# PF3D7_1250000 rRNA-processing protein FCF2, putative, Plasmodium falciparum

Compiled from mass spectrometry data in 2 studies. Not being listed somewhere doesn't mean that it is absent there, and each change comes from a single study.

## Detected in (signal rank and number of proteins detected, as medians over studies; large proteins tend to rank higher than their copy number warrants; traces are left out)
- gametocytes [#2500 of 4700 (1 study)]
- cultured cells [#2200 of 3500 (1 study)]

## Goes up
- GD1 knockout vs wild type, day 5 [Plasmodium falciparum gametocytes in cultured human red blood cells]: 1.5× (n=5)

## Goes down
- GID1 knockout vs wild type [Plasmodium falciparum parasites in cultured human red blood cells, whole cell lysate]: 2.1× (n=5)